# Zinc finger protein 292 (Zfp292), Rattus norvegicus [D3ZXZ1]

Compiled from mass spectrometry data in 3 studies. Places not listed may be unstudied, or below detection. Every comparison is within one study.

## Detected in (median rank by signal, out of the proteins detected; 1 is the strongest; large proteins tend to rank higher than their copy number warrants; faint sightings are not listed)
- left ventricle  #3300 of 5400 (1 study)
- left atrium  #3600 of 5600 (1 study)
- INS-1E cells  #5600 of 10000 (1 study)

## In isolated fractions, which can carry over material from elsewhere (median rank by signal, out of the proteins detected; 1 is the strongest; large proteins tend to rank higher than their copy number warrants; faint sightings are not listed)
- INS-1E cells, nucleus  #2000 of 9300 (1 study)

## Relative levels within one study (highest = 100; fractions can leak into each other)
- fractions of INS-1E cells: nucleus 100, membranes 14, whole 14

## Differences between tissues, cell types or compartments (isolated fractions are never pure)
- nucleus vs total lysate, in Rattus norvegicus INS-1E cells: 6.8x higher (n=3)

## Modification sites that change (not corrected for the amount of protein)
- T2523 phosphorylation (D3ZXZ1): cyclosporine A (3 weeks) vs saline vehicle, in kidney of Wistar rats: 1.5x higher (n=4)